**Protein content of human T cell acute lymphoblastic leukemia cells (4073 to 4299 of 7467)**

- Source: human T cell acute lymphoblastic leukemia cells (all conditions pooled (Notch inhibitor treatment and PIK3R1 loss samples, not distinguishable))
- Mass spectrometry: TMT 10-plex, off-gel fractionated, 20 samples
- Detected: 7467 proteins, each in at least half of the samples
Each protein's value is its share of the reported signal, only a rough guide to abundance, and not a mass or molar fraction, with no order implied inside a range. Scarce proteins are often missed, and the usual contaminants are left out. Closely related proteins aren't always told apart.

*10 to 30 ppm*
gene	description
ACAD10	Acyl-CoA dehydrogenase family member 10
ACYP2	Acylphosphatase
ADPGK	ADP-dependent glucokinase
AFG2B	ATPase family gene 2 protein homolog B
AIF1L	Allograft inflammatory factor 1-like
AKT1	RAC-alpha serine/threonine-protein kinase
AMOT	Angiomotin
ANKRD52	Serine/threonine-protein phosphatase 6 regulatory ankyrin repeat subunit C
APBB1IP	Amyloid beta A4 precursor protein-binding family B member 1-interacting protein
ARHGAP19	Rho GTPase-activating protein 19
ARID4A	AT-rich interactive domain-containing protein 4A
ARIH2	E3 ubiquitin-protein ligase ARIH2
ARL5B	ADP-ribosylation factor-like protein 5B
ATN1	Atrophin-1
ATRIP	ATR-interacting protein
AUH	Methylglutaconyl-CoA hydratase, mitochondrial
BDP1	Transcription factor TFIIIB component B'' homolog
BICD1	Protein bicaudal D homolog 1
BIVM-ERCC5	BIVM-ERCC5 readthrough
BOLA3	BolA-like protein 3
BORCS5	BLOC-1-related complex subunit 5
BST2	Bone marrow stromal antigen 2
C16orf62	VPS35 endosomal protein-sorting factor-like
C18orf32	UPF0729 protein C18orf32
CACUL1	CDK2-associated and cullin domain-containing protein 1
CBLL1	E3 ubiquitin-protein ligase Hakai
CCDC93	Coiled-coil domain-containing protein 93
CCNE2	G1/S-specific cyclin-E2
CCP110	Centriolar coiled-coil protein of 110 kDa
CD3D	T-cell surface glycoprotein CD3 delta chain
CD59	CD59 glycoprotein
CDC45	Cell division control protein 45 homolog
CDC7	Cell division cycle 7-related protein kinase
CENPK	Centromere protein K
CENPT	Centromere protein T
CEP78	Centrosomal protein of 78 kDa
CHAC2	Glutathione-specific gamma-glutamylcyclotransferase 2
CHCHD1	Small ribosomal subunit protein mS37
CNOT7	CCR4-NOT transcription complex subunit 7
CNST	Consortin
COMMD1	COMM domain-containing protein 1
COQ9	Ubiquinone biosynthesis protein COQ9, mitochondrial
CTBS	Di-N-acetylchitobiase
CTNNBIP1	Beta-catenin-interacting protein 1
DAAM1	Disheveled-associated activator of morphogenesis 1
DHX57	Putative ATP-dependent RNA helicase DHX57
DLGAP4	Disks large-associated protein 4
DNA2	DNA replication ATP-dependent helicase/nuclease DNA2
DNAJC21	DnaJ homolog subfamily C member 21
DUS1L	tRNA-dihydrouridine(16/17) synthase [NAD(P)(+)]-like
DUSP12	Dual specificity protein phosphatase 12
EEF1AKMT2	EEF1A lysine methyltransferase 2
ELF2	ETS-related transcription factor Elf-2
ELP2	Elongator complex protein 2
ERO1B	ERO1-like protein beta
ESPL1	Separin
FCF1	rRNA-processing protein FCF1 homolog
FCHO1	F-BAR domain only protein 1
FKBPL	FK506-binding protein-like
FTSJ1	tRNA (cytidine(32)/guanosine(34)-2'-O)-methyltransferase
GCC1	GRIP and coiled-coil domain-containing protein 1
GIMAP6	GTPase IMAP family member 6
GIPC1	PDZ domain-containing protein GIPC1
GK	Glycerol kinase
GMNN	Geminin
GNAI3	Guanine nucleotide-binding protein G(i) subunit alpha-3
GOSR2	Golgi SNAP receptor complex member 2
GPN3	GPN-loop GTPase 3
GRAP	GRB2-related adapter protein
HAUS7	HAUS augmin-like complex subunit 7
HEATR6	HEAT repeat-containing protein 6
HERC4	Probable E3 ubiquitin-protein ligase HERC4
HS2ST1	Heparan sulfate 2-O-sulfotransferase 1
HSPBAP1	HSPB1-associated protein 1
IBA57	Iron-sulfur cluster assembly factor IBA57, mitochondrial
ICE1	Little elongation complex subunit 1
IFT74	Intraflagellar transport protein 74 homolog
IP6K1	Inositol hexakisphosphate kinase 1
ITPK1	Inositol-tetrakisphosphate 1-kinase
IVNS1ABP	Influenza virus NS1A-binding protein
KIF1B	Kinesin-like protein KIF1B
KMT2C	Histone-lysine N-methyltransferase 2C
KPNA4	Importin subunit alpha-3
KRAS	GTPase KRas
KRIT1	Krev interaction trapped protein 1
LAIR1	Leukocyte-associated immunoglobulin-like receptor 1
LMNA	Prelamin-A/C
LYSMD2	LysM and putative peptidoglycan-binding domain-containing protein 2
MAD2L2	Mitotic spindle assembly checkpoint protein MAD2B
MAEA	E3 ubiquitin-protein transferase MAEA
MAP3K3	Mitogen-activated protein kinase kinase kinase 3
MAP4K5	Mitogen-activated protein kinase kinase kinase kinase 5
MAPKAPK2	MAP kinase-activated protein kinase 2
MARF1	Meiosis regulator and mRNA stability factor 1
MCAT	Malonyl-CoA-acyl carrier protein transacylase, mitochondrial
MCM10	Protein MCM10 homolog
MEAF6	Chromatin modification-related protein MEAF6
MED13	Mediator of RNA polymerase II transcription subunit 13
MED18	Mediator of RNA polymerase II transcription subunit 18
MED6	Mediator of RNA polymerase II transcription subunit 6
MED7	Mediator of RNA polymerase II transcription subunit 7
MELK	Maternal embryonic leucine zipper kinase
MEMO1	Protein MEMO1
MFN1	Mitofusin-1
MIOS	GATOR2 complex protein MIOS
MIS18A	Protein Mis18-alpha
MKRN1	E3 ubiquitin-protein ligase makorin-1
MLXIP	MLX-interacting protein
MNAT1	CDK-activating kinase assembly factor MAT1
MOSPD2	Motile sperm domain-containing protein 2
MPC2	Mitochondrial pyruvate carrier
MRPL58	Peptidyl-tRNA hydrolase ICT1, mitochondrial
MRPS14	Small ribosomal subunit protein uS14m
MSL3	MSL complex subunit 3
MTFP1	Mitochondrial fission process protein 1
NABP2	SOSS complex subunit B1
NAF1	H/ACA ribonucleoprotein complex non-core subunit NAF1
NCOA3	Nuclear receptor coactivator 3
NEIL3	Endonuclease 8-like 3
NFATC2	Nuclear factor of activated T-cells, cytoplasmic 2
NFX1	Transcriptional repressor NF-X1
NKAPD1	Uncharacterized protein NKAPD1
NMRAL1	NmrA-like family domain-containing protein 1
NUDT2	Bis(5'-nucleosyl)-tetraphosphatase [asymmetrical]
NUDT8	Mitochondrial coenzyme A diphosphatase NUDT8
ODF2	Outer dense fiber protein 2
OFD1	Centriole and centriolar satellite protein OFD1
OXNAD1	Oxidoreductase NAD-binding domain-containing protein 1
PAAF1	Proteasomal ATPase-associated factor 1
PAK4	Serine/threonine-protein kinase PAK 4
PAXIP1	PAX-interacting protein 1
PCBD1	Pterin-4-alpha-carbinolamine dehydratase
PDCD2	Programmed cell death protein 2
PDZD11	PDZ domain-containing protein 11
PEX1	Peroxin-1
PHYH	Phytanoyl-CoA dioxygenase, peroxisomal
PI4K2A	Phosphatidylinositol 4-kinase type 2-alpha
PKN2	Serine/threonine-protein kinase N2
PLEKHO2	Pleckstrin homology domain-containing family O member 2
POP4	Ribonuclease P protein subunit p29
PPOX	Protoporphyrinogen oxidase
PPP1R13L	RelA-associated inhibitor
PPP4R3B	Serine/threonine-protein phosphatase 4 regulatory subunit 3B
PRUNE1	Exopolyphosphatase PRUNE1
QSOX2	Sulfhydryl oxidase 2
QTRT1	Queuine tRNA-ribosyltransferase catalytic subunit 1
RAB32	Ras-related protein Rab-32
RAD54B	DNA repair and recombination protein RAD54B
RAD54L	DNA repair and recombination protein RAD54-like
RALGAPA1	Ral GTPase-activating protein subunit alpha-1
RER1	Protein RER1
RHOC	Rho-related GTP-binding protein RhoC
RIMOC1	RAB7A-interacting MON1-CCZ1 complex subunit 1
RIOK3	Serine/threonine-protein kinase RIO3
RNF181	E3 ubiquitin-protein ligase RNF181
RNF5	E3 ubiquitin-protein ligase RNF5
RRP36	Ribosomal RNA processing protein 36 homolog
RSBN1	Lysine-specific demethylase 9
SAMD4B	Protein Smaug homolog 2
SARM1	NAD(+) hydrolase SARM1
SCAPER	S phase cyclin A-associated protein in the endoplasmic reticulum
SCD5	Stearoyl-CoA desaturase 5
SCFD2	Sec1 family domain-containing protein 2
SFXN2	Sideroflexin-2
SGSM3	Small G protein signaling modulator 3
SHPRH	E3 ubiquitin-protein ligase SHPRH
SLAIN2	SLAIN motif-containing protein 2
SLC2A1	Solute carrier family 2, facilitated glucose transporter member 1
SLC35B2	Adenosine 3'-phospho 5'-phosphosulfate transporter 1
SLC4A2	Anion exchange protein 2
SMG7	Protein SMG7
SNRNP48	U11/U12 small nuclear ribonucleoprotein 48 kDa protein
SNX18	Sorting nexin-18
SNX8	Sorting nexin-8
SOS1	Son of sevenless homolog 1
SPC24	Kinetochore protein Spc24
SPCS1	Microsomal signal peptidase 12 kDa subunit
SPECC1L	Cytospin-A
SRFBP1	Serum response factor-binding protein 1
TAF3	Transcription initiation factor TFIID subunit 3
TAMM41	Phosphatidate cytidylyltransferase, mitochondrial
TASP1	Threonine aspartase 1
TBC1D23	TBC1 domain family member 23
TJAP1	Tight junction-associated protein 1
TLK1	Serine/threonine-protein kinase tousled-like 1
TMEM11	Transmembrane protein 11, mitochondrial
TMEM126A	Transmembrane protein 126A
TMEM131	Transmembrane protein 131
TMEM192	Transmembrane protein 192
TNPO3	Transportin-3
TONSL	Tonsoku-like protein
TOR1AIP2	Torsin-1A-interacting protein 2
TRAFD1	TRAF-type zinc finger domain-containing protein 1
TRAPPC6A	Trafficking protein particle complex subunit 6A
TRBC1	T cell receptor beta constant 1
TRIM46	Tripartite motif-containing protein 46
TRIT1	tRNA dimethylallyltransferase
TRMT61A	tRNA (adenine(58)-N(1))-methyltransferase catalytic subunit TRMT61A
TUT7	Terminal uridylyltransferase 7
TYW3	tRNA wybutosine-synthesizing protein 3 homolog
UBA7	Ubiquitin-like modifier-activating enzyme 7
UBASH3A	Ubiquitin-associated and SH3 domain-containing protein A
UBE2F	NEDD8-conjugating enzyme UBE2F
UBE2Z	Ubiquitin-conjugating enzyme E2 Z
UBN1	Ubinuclein-1
UCK2	Uridine/cytidine kinase
UNC119B	Protein unc-119 homolog B
UQCRQ	Cytochrome b-c1 complex subunit 8
USP32	Ubiquitin carboxyl-terminal hydrolase 32
UTP23	rRNA-processing protein UTP23 homolog
VTI1A	Vesicle transport through interaction with t-SNAREs homolog 1A
VWA8	von Willebrand factor A domain-containing protein 8
WDR89	WD repeat-containing protein 89
WT1	Wilms tumor protein
YJU2	Splicing factor YJU2
YTHDC2	3'-5' RNA helicase YTHDC2
ZC3H8	Zinc finger CCCH domain-containing protein 8
ZFAND5	AN1-type zinc finger protein 5
ZFP1	Zinc finger protein 1 homolog
ZKSCAN1	Zinc finger protein with KRAB and SCAN domains 1
ZNF107	Zinc finger protein 107
ZNF281	Zinc finger protein 281
ZNF316	Zinc finger protein 316
ZNF711	Zinc finger protein 711
ZNF845	Zinc finger protein 845
ZNFX1	NFX1-type zinc finger-containing protein 1
ZWINT	Outer kinetochore KNL1 complex subunit ZWINT